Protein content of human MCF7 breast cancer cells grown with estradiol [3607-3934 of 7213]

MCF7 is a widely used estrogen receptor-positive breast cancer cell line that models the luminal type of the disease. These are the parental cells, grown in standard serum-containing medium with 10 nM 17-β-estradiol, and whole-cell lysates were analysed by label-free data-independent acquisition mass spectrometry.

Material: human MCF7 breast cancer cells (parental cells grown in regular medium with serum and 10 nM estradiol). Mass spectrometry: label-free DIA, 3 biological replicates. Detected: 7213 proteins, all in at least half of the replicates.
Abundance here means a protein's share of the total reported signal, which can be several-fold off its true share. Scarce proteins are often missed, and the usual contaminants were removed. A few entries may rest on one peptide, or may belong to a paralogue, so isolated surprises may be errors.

| symbol | description | abundance (ppm) |
| --- | --- | --- |
| TMEM9 | Proton-transporting V-type ATPase complex assembly regulator TMEM9 | 25 |
| CHMP7 | Charged multivesicular body protein 7 | 25 |
| PWP2 | Periodic tryptophan protein 2 homolog | 25 |
| UBE3C | Ubiquitin-protein ligase E3C | 25 |
| UBE2H | Ubiquitin-conjugating enzyme E2 H | 25 |
| TMF1 | TATA element modulatory factor | 25 |
| CLP1 | Polyribonucleotide 5'-hydroxyl-kinase Clp1 | 25 |
| ZC3HC1 | Zinc finger C3HC-type protein 1 | 25 |
| BCL2L1 | Bcl-2-like protein 1 | 25 |
| URI1 | Unconventional prefoldin RPB5 interactor 1 | 25 |
| BAD | Bcl2-associated agonist of cell death | 25 |
| C8orf82 | UPF0598 protein C8orf82 | 25 |
| RAB11FIP1 | Rab11 family-interacting protein 1 | 25 |
| LRBA | Lipopolysaccharide-responsive and beige-like anchor protein | 25 |
| NUDT9 | ADP-ribose pyrophosphatase, mitochondrial | 25 |
| CHMP1B | Charged multivesicular body protein 1b | 25 |
| TBC1D10B | TBC1 domain family member 10B | 25 |
| XRCC3 | DNA repair protein XRCC3 | 25 |
| NIPSNAP3A | Protein NipSnap homolog 3A | 25 |
| COMTD1 | Catechol O-methyltransferase domain-containing protein 1 | 25 |
| MED1 | Mediator of RNA polymerase II transcription subunit 1 | 25 |
| EPM2AIP1 | EPM2A-interacting protein 1 | 25 |
| AURKB | Aurora kinase B | 25 |
| XYLT2 | Xylosyltransferase 2 | 25 |
| RBM33 | RNA-binding protein 33 | 25 |
| SFXN4 | Sideroflexin-4 | 25 |
| USP48 | Ubiquitin carboxyl-terminal hydrolase 48 | 25 |
| CDC40 | Pre-mRNA-processing factor 17 | 25 |
| TRAFD1 | TRAF-type zinc finger domain-containing protein 1 | 25 |
| GOSR1 | Golgi SNAP receptor complex member 1 | 25 |
| ZMYND8 | MYND-type zinc finger-containing chromatin reader ZMYND8 | 25 |
| MRTFB | Myocardin-related transcription factor B | 25 |
| TBC1D24 | TBC1 domain family member 24 | 25 |
| TTC9C | Tetratricopeptide repeat protein 9C | 25 |
| HS2ST1 | Heparan sulfate 2-O-sulfotransferase 1 | 25 |
| NDUFB1 | NADH dehydrogenase [ubiquinone] 1 beta subcomplex subunit 1 | 25 |
| MIDEAS | Mitotic deacetylase-associated SANT domain protein | 25 |
| COX6A1 | Cytochrome c oxidase subunit 6A1, mitochondrial | 25 |
| BRD4 | Bromodomain-containing protein 4 | 25 |
| LPCAT3 | Lysophospholipid acyltransferase 5 | 25 |
| TSPAN31 | Tetraspanin-31 | 25 |
| DNAJB6 | DnaJ homolog subfamily B member 6 | 25 |
| BRD2 | Bromodomain-containing protein 2 | 25 |
| COMMD5 | COMM domain-containing protein 5 | 25 |
| GALNT3 | Polypeptide N-acetylgalactosaminyltransferase 3 | 25 |
| PCCB | Propionyl-CoA carboxylase beta chain, mitochondrial | 25 |
| WAPL | Wings apart-like protein homolog | 25 |
| PPARD | Peroxisome proliferator-activated receptor delta | 25 |
| CARD19 | Caspase recruitment domain-containing protein 19 | 25 |
| CYB561 | Transmembrane ascorbate-dependent reductase CYB561 | 25 |
| NEU1 | Sialidase-1 | 25 |
| NAA20 | N-alpha-acetyltransferase 20 | 25 |
| TIMM17A | Mitochondrial import inner membrane translocase subunit Tim17-A | 25 |
| NDUFA1 | NADH dehydrogenase [ubiquinone] 1 alpha subcomplex subunit 1 | 25 |
| YTHDC2 | 3'-5' RNA helicase YTHDC2 | 25 |
| HBS1L | HBS1-like protein | 24 |
| MCAT | Malonyl-CoA-acyl carrier protein transacylase, mitochondrial | 24 |
| RNF25 | E3 ubiquitin-protein ligase RNF25 | 24 |
| ARL6IP4 | ADP-ribosylation factor-like protein 6-interacting protein 4 | 24 |
| DNM1 | Dynamin-1 | 24 |
| SLC19A1 | Reduced folate transporter | 24 |
| SEC22A | Vesicle-trafficking protein SEC22a | 24 |
| ACTR1B | Beta-centractin | 24 |
| LGALS1 | Galectin-1 | 24 |
| MT-ND4 | NADH-ubiquinone oxidoreductase chain 4 | 24 |
| LLPH | Protein LLP homolog | 24 |
| FNBP4 | Formin-binding protein 4 | 24 |
| BCL7C | B-cell CLL/lymphoma 7 protein family member C | 24 |
| RAP2C | Ras-related protein Rap-2c | 24 |
| CHKA | Choline kinase alpha | 24 |
| MYO5C | Unconventional myosin-Vc | 24 |
| TAGLN | Transgelin | 24 |
| NUP188 | Nucleoporin NUP188 | 24 |
| NBN | Nibrin | 24 |
| ZMIZ2 | Zinc finger MIZ domain-containing protein 2 | 24 |
| STK11IP | Serine/threonine-protein kinase 11-interacting protein | 24 |
| SUMO1 | Small ubiquitin-related modifier 1 | 24 |
| FASTKD2 | FAST kinase domain-containing protein 2, mitochondrial | 24 |
| NEDD4 | E3 ubiquitin-protein ligase NEDD4 | 24 |
| PTRHD1 | Putative peptidyl-tRNA hydrolase PTRHD1 | 24 |
| INTS10 | Integrator complex subunit 10 | 24 |
| FAM210A | Protein FAM210A | 24 |
| GATD3 | Glutamine amidotransferase-like class 1 domain-containing protein 3, mitochondrial | 24 |
| PBDC1 | Protein PBDC1 | 24 |
| ANKZF1 | tRNA endonuclease ANKZF1 | 24 |
| SPTY2D1 | Protein SPT2 homolog | 24 |
| WFS1 | Wolframin | 24 |
| USP47 | Ubiquitin carboxyl-terminal hydrolase 47 | 24 |
| CLDN7 | Claudin-7 | 24 |
| ACAP2 | Arf-GAP with coiled-coil, ANK repeat and PH domain-containing protein 2 | 24 |
| ARHGAP12 | Rho GTPase-activating protein 12 | 24 |
| DHX57 | Putative ATP-dependent RNA helicase DHX57 | 24 |
| ITGAV | Integrin alpha-V | 24 |
| PALS1 | Protein PALS1 | 24 |
| ATRX | Transcriptional regulator ATRX | 24 |
| SPC25 | Kinetochore protein Spc25 | 24 |
| MCRIP1 | Mapk-regulated corepressor-interacting protein 1 | 24 |
| RRP8 | Ribosomal RNA-processing protein 8 | 24 |
| DNHD1 | Dynein heavy chain domain-containing protein 1 | 24 |
| ERAP1 | Endoplasmic reticulum aminopeptidase 1 | 24 |
| CHDH | Choline dehydrogenase, mitochondrial | 24 |
| ANKRD17 | Ankyrin repeat domain-containing protein 17 | 24 |
| EXOC5 | Exocyst complex component 5 | 24 |
| NPC1 | NPC intracellular cholesterol transporter 1 | 24 |
| NFS1 | Cysteine desulfurase | 24 |
| VPS53 | Vacuolar protein sorting-associated protein 53 homolog | 24 |
| DOCK7 | Dedicator of cytokinesis protein 7 | 24 |
| CACTIN | Splicing factor Cactin | 24 |
| ARMC10 | Armadillo repeat-containing protein 10 | 24 |
| ATAD3B | ATPase family AAA domain-containing protein 3B | 24 |
| CHAMP1 | Chromosome alignment-maintaining phosphoprotein 1 | 24 |
| GOLM2 | Protein GOLM2 | 24 |
| EARS2 | Nondiscriminating glutamyl-tRNA synthetase EARS2, mitochondrial | 24 |
| EEF1AKMT2 | EEF1A lysine methyltransferase 2 | 24 |
| HINT2 | Adenosine 5'-monophosphoramidase HINT2 | 24 |
| AIDA | Axin interactor, dorsalization-associated protein | 24 |
| MT1X | Metallothionein-1X | 24 |
| ZNF554 | Zinc finger protein 554 | 24 |
| UIMC1 | BRCA1-A complex subunit RAP80 | 24 |
| MED12 | Mediator of RNA polymerase II transcription subunit 12 | 24 |
| AGPAT2 | 1-acyl-sn-glycerol-3-phosphate acyltransferase beta | 24 |
| PHACTR4 | Phosphatase and actin regulator 4 | 24 |
| RAD51C | DNA repair protein RAD51 homolog 3 | 24 |
| INTS7 | Integrator complex subunit 7 | 24 |
| ELOA | Elongin-A | 23 |
| INTS6 | Integrator complex subunit 6 | 23 |
| RUSF1 | RUS family member 1 | 23 |
| RTCA | RNA 3'-terminal phosphate cyclase | 23 |
| DTWD2 | tRNA-uridine aminocarboxypropyltransferase 2 | 23 |
| B3GAT3 | Galactosylgalactosylxylosylprotein 3-beta-glucuronosyltransferase 3 | 23 |
| MKRN2 | E3 ubiquitin-protein ligase makorin-2 | 23 |
| MED30 | Mediator of RNA polymerase II transcription subunit 30 | 23 |
| PI4KA | Phosphatidylinositol 4-kinase alpha | 23 |
| RPTOR | Regulatory-associated protein of mTOR | 23 |
| TMTC3 | Protein O-mannosyl-transferase TMTC3 | 23 |
| PI4K2A | Phosphatidylinositol 4-kinase type 2-alpha | 23 |
| TOP2B | DNA topoisomerase 2-beta | 23 |
| HLTF | Helicase-like transcription factor | 23 |
| DUS1L | tRNA-dihydrouridine(16/17) synthase [NAD(P)(+)]-like | 23 |
| UBE2R2 | Ubiquitin-conjugating enzyme E2 R2 | 23 |
| SLC29A1 | Equilibrative nucleoside transporter 1 | 23 |
| MAP2K4 | Dual specificity mitogen-activated protein kinase kinase 4 | 23 |
| RIPK1 | Receptor-interacting serine/threonine-protein kinase 1 | 23 |
| SRPK2 | SRSF protein kinase 2 | 23 |
| TXNIP | Thioredoxin-interacting protein | 23 |
| KIAA2013 | Uncharacterized protein KIAA2013 | 23 |
| METTL3 | N(6)-adenosine-methyltransferase catalytic subunit METTL3 | 23 |
| C19orf25 | UPF0449 protein C19orf25 | 23 |
| SUGP1 | SURP and G-patch domain-containing protein 1 | 23 |
| POM121C | Nuclear envelope pore membrane protein POM 121C | 23 |
| ZNHIT2 | Zinc finger HIT domain-containing protein 2 | 23 |
| PSMG3 | Proteasome assembly chaperone 3 | 23 |
| PHPT1 | 14 kDa phosphohistidine phosphatase | 23 |
| SLC30A7 | Zinc transporter 7 | 23 |
| RNF7 | RING-box protein 2 | 23 |
| UQCC5 | Ubiquinol-cytochrome c reductase complex assembly factor 5 | 23 |
| TRAF2 | TNF receptor-associated factor 2 | 23 |
| ACADSB | Short/branched chain specific acyl-CoA dehydrogenase, mitochondrial | 23 |
| ORMDL1 | ORM1-like protein 1 | 23 |
| NOTCH2 | Neurogenic locus notch homolog protein 2 | 23 |
| FKBP15 | FK506-binding protein 15 | 23 |
| SCRN1 | Secernin-1 | 23 |
| VIPAS39 | Spermatogenesis-defective protein 39 homolog | 23 |
| TOLLIP | Toll-interacting protein | 23 |
| ABCB6 | ATP-binding cassette sub-family B member 6 | 23 |
| HERC4 | Probable E3 ubiquitin-protein ligase HERC4 | 23 |
| UBA52 | Ubiquitin-60S ribosomal protein L40 | 23 |
| ASCC3 | Activating signal cointegrator 1 complex subunit 3 | 23 |
| DPH5 | Diphthine methyl ester synthase | 23 |
| URB2 | Unhealthy ribosome biogenesis protein 2 homolog | 23 |
| MTPN | Myotrophin | 23 |
| DYNLT1 | Dynein light chain Tctex-type 1 | 23 |
| PRORP | Mitochondrial ribonuclease P catalytic subunit | 23 |
| MIEF1 | Mitochondrial ribosome and complex I assembly factor AltMIEF1 | 23 |
| PALLD | Palladin | 23 |
| SETD7 | Histone-lysine N-methyltransferase SETD7 | 23 |
| NSMCE2 | E3 SUMO-protein ligase NSE2 | 23 |
| CCNT1 | Cyclin-T1 | 23 |
| PPP1R3D | Protein phosphatase 1 regulatory subunit 3D | 23 |
| NADK2 | NAD kinase 2, mitochondrial | 23 |
| IFI35 | Interferon-induced 35 kDa protein | 23 |
| GCLM | Glutamate--cysteine ligase regulatory subunit | 23 |
| CLASP1 | CLIP-associating protein 1 | 23 |
| CDCA5 | Sororin | 23 |
| TPMT | Thiopurine S-methyltransferase | 23 |
| TOPBP1 | DNA topoisomerase 2-binding protein 1 | 23 |
| TAF4 | Transcription initiation factor TFIID subunit 4 | 23 |
| GET1 | Guided entry of tail-anchored proteins factor 1 | 23 |
| MCL1 | Induced myeloid leukemia cell differentiation protein Mcl-1 | 23 |
| MAPRE3 | Microtubule-associated protein RP/EB family member 3 | 23 |
| CLN6 | Ceroid-lipofuscinosis neuronal protein 6 | 23 |
| CPD | Carboxypeptidase D | 23 |
| PARD3 | Partitioning defective 3 homolog | 23 |
| FUNDC2 | FUN14 domain-containing protein 2 | 23 |
| RBM19 | Probable RNA-binding protein 19 | 23 |
| CALD1 | Caldesmon | 23 |
| CDC42BPG | Serine/threonine-protein kinase MRCK gamma | 23 |
| ATG5 | Autophagy protein 5 | 23 |
| CST3 | Cystatin-C | 23 |
| SPECC1L | Cytospin-A | 23 |
| BLOC1S5 | Biogenesis of lysosome-related organelles complex 1 subunit 5 | 23 |
| PUM2 | Pumilio homolog 2 | 23 |
| UBE2L6 | Ubiquitin/ISG15-conjugating enzyme E2 L6 | 23 |
| DLGAP5 | Disks large-associated protein 5 | 23 |
| ARHGAP35 | Rho GTPase-activating protein 35 | 23 |
| POLG2 | DNA polymerase subunit gamma-2 | 23 |
| POLR3H | DNA-directed RNA polymerase III subunit RPC8 | 23 |
| ATPAF2 | ATP synthase mitochondrial F1 complex assembly factor 2 | 22 |
| RNF214 | RING finger protein 214 | 22 |
| HGH1 | Protein HGH1 homolog | 22 |
| TOP2A | DNA topoisomerase 2-alpha | 22 |
| KAT7 | Histone acetyltransferase KAT7 | 22 |
| YAP1 | Transcriptional coactivator YAP1 | 22 |
| ATP6V1D | V-type proton ATPase subunit D | 22 |
| HELZ | Probable helicase with zinc finger domain | 22 |
| SLC12A7 | Solute carrier family 12 member 7 | 22 |
| D2HGDH | D-2-hydroxyglutarate dehydrogenase, mitochondrial | 22 |
| ING2 | Inhibitor of growth protein 2 | 22 |
| GFRA1 | GDNF family receptor alpha-1 | 22 |
| RCE1 | CAAX prenyl protease 2 | 22 |
| HSF1 | Heat shock factor protein 1 | 22 |
| MFF | Mitochondrial fission factor | 22 |
| ARMC6 | Armadillo repeat-containing protein 6 | 22 |
| YIF1A | Protein YIF1A | 22 |
| TMEM50B | Transmembrane protein 50B | 22 |
| TRIP4 | Activating signal cointegrator 1 | 22 |
| INTS14 | Integrator complex subunit 14 | 22 |
| NFIA | Nuclear factor 1 A-type | 22 |
| DDX59 | Probable ATP-dependent RNA helicase DDX59 | 22 |
| SHC1 | SHC-transforming protein 1 | 22 |
| UFSP2 | Ufm1-specific protease 2 | 22 |
| BLOC1S1 | Biogenesis of lysosome-related organelles complex 1 subunit 1 | 22 |
| THAP11 | THAP domain-containing protein 11 | 22 |
| CDK13 | Cyclin-dependent kinase 13 | 22 |
| PM20D2 | Xaa-Arg dipeptidase | 22 |
| LARS2 | Leucine--tRNA ligase, mitochondrial | 22 |
| ZFAND1 | AN1-type zinc finger protein 1 | 22 |
| PLK4 | Serine/threonine-protein kinase PLK4 | 22 |
| RPRD1A | Regulation of nuclear pre-mRNA domain-containing protein 1A | 22 |
| WDR46 | WD repeat-containing protein 46 | 22 |
| GNG12 | Guanine nucleotide-binding protein G(I)/G(S)/G(O) subunit gamma-12 | 22 |
| CNOT7 | CCR4-NOT transcription complex subunit 7 | 22 |
| CTSH | Pro-cathepsin H | 22 |
| MINDY3 | Ubiquitin carboxyl-terminal hydrolase MINDY-3 | 22 |
| CCDC93 | Coiled-coil domain-containing protein 93 | 22 |
| COQ5 | 2-methoxy-6-polyprenyl-1,4-benzoquinol methylase, mitochondrial | 22 |
| DERA | Deoxyribose-phosphate aldolase | 22 |
| ABCB7 | Iron-sulfur clusters transporter ABCB7, mitochondrial | 22 |
| TTC5 | Tetratricopeptide repeat protein 5 | 22 |
| RREB1 | Ras-responsive element-binding protein 1 | 22 |
| PTGFRN | Prostaglandin F2 receptor negative regulator | 22 |
| HPF1 | Histone PARylation factor 1 | 22 |
| GOLGA4 | Golgin subfamily A member 4 | 22 |
| UPF3B | Regulator of nonsense transcripts 3B | 22 |
| SNIP1 | Smad nuclear-interacting protein 1 | 22 |
| DSG2 | Desmoglein-2 | 22 |
| BUD23 | 18S rRNA (guanine-N(7))-methyltransferase | 22 |
| STRN3 | Striatin-3 | 22 |
| TBK1 | Serine/threonine-protein kinase TBK1 | 22 |
| SYAP1 | Synapse-associated protein 1 | 22 |
| DUSP12 | Dual specificity protein phosphatase 12 | 22 |
| ZFYVE21 | Zinc finger FYVE domain-containing protein 21 | 22 |
| NCBP2AS2 | Protein NCBP2AS2 | 22 |
| ADAM9 | Disintegrin and metalloproteinase domain-containing protein 9 | 22 |
| POLG | DNA polymerase subunit gamma-1 | 22 |
| UCHL3 | Ubiquitin carboxyl-terminal hydrolase isozyme L3 | 22 |
| CNOT10 | CCR4-NOT transcription complex subunit 10 | 22 |
| PPP2R2D | Serine/threonine-protein phosphatase 2A 55 kDa regulatory subunit B delta isoform | 22 |
| NDUFAF3 | NADH dehydrogenase [ubiquinone] 1 alpha subcomplex assembly factor 3 | 22 |
| EVL | Ena/VASP-like protein | 22 |
| SEC14L1 | SEC14-like protein 1 | 22 |
| TRAPPC6A | Trafficking protein particle complex subunit 6A | 22 |
| ABCB10 | ATP-binding cassette sub-family B member 10, mitochondrial | 22 |
| MCRIP2 | MAPK regulated corepressor interacting protein 2 | 22 |
| DCAF8 | DDB1- and CUL4-associated factor 8 | 22 |
| LIMS1 | LIM and senescent cell antigen-like-containing domain protein 1 | 22 |
| GSE1 | Genetic suppressor element 1 | 22 |
| TP53BP1 | TP53-binding protein 1 | 22 |
| TFAP2C | Transcription factor AP-2 gamma | 22 |
| MIA3 | Transport and Golgi organization protein 1 homolog | 22 |
| GTF2H2C | General transcription factor IIH subunit 2-like protein | 22 |
| DDX10 | Probable ATP-dependent RNA helicase DDX10 | 22 |
| MTIF3 | Translation initiation factor IF-3, mitochondrial | 22 |
| TMBIM6 | Bax inhibitor 1 | 22 |
| PATZ1 | POZ-, AT hook-, and zinc finger-containing protein 1 | 22 |
| PIK3R4 | Phosphoinositide 3-kinase regulatory subunit 4 | 22 |
| DNAAF10 | Dynein axonemal assembly factor 10 | 22 |
| INTS2 | Integrator complex subunit 2 | 22 |
| P3H1 | Prolyl 3-hydroxylase 1 | 22 |
| TRIM3 | Tripartite motif-containing protein 3 | 21 |
| TNIP1 | TNFAIP3-interacting protein 1 | 21 |
| ALKBH2 | DNA oxidative demethylase ALKBH2 | 21 |
| ZFP91 | E3 ubiquitin-protein ligase ZFP91 | 21 |
| MVB12A | Multivesicular body subunit 12A | 21 |
| NIFK | MKI67 FHA domain-interacting nucleolar phosphoprotein | 21 |
| XRCC4 | DNA repair protein XRCC4 | 21 |
| RBPMS | RNA-binding protein with multiple splicing | 21 |
| SLC25A29 | Mitochondrial basic amino acids transporter | 21 |
| PDK3 | [Pyruvate dehydrogenase (acetyl-transferring)] kinase isozyme 3, mitochondrial | 21 |
| ATG9A | Autophagy-related protein 9A | 21 |
| MAN2C1 | Alpha-mannosidase 2C1 | 21 |
| CHD3 | Chromodomain-helicase-DNA-binding protein 3 | 21 |
| CLASP2 | CLIP-associating protein 2 | 21 |
| HAUS4 | HAUS augmin-like complex subunit 4 | 21 |
| TIMELESS | Protein timeless homolog | 21 |
| SCO2 | Protein SCO2 homolog, mitochondrial | 21 |
| TRMT6 | tRNA (adenine(58)-N(1))-methyltransferase non-catalytic subunit TRM6 | 21 |
| ODR4 | Protein odr-4 homolog | 21 |
| GTF2E2 | Transcription initiation factor IIE subunit beta | 21 |
| SPNS1 | Protein spinster homolog 1 | 21 |
| TAB1 | TGF-beta-activated kinase 1 and MAP3K7-binding protein 1 | 21 |
| USF2 | Upstream stimulatory factor 2 | 21 |
| SKP2 | S-phase kinase-associated protein 2 | 21 |
| CTSC | Dipeptidyl peptidase 1 | 21 |
| COQ3 | Ubiquinone biosynthesis O-methyltransferase, mitochondrial | 21 |
| PRUNE1 | Exopolyphosphatase PRUNE1 | 21 |
| ERLIN1 | Erlin-1 | 21 |
| YTHDF3 | YTH domain-containing family protein 3 | 21 |
| BCAS3 | BCAS3 microtubule associated cell migration factor | 21 |
| SDF2 | Stromal cell-derived factor 2 | 21 |
| PTMS | Parathymosin | 21 |
| OXSM | 3-oxoacyl-[acyl-carrier-protein] synthase, mitochondrial | 21 |
| SKOR2 | SKI family transcriptional corepressor 2 | 21 |
| TRADD | Tumor necrosis factor receptor type 1-associated DEATH domain protein | 21 |
| UNC13D | Protein unc-13 homolog D | 21 |
| GFM2 | Ribosome-releasing factor 2, mitochondrial | 21 |
| RHOT1 | Mitochondrial Rho GTPase 1 | 21 |
| PSME3IP1 | PSME3-interacting protein | 21 |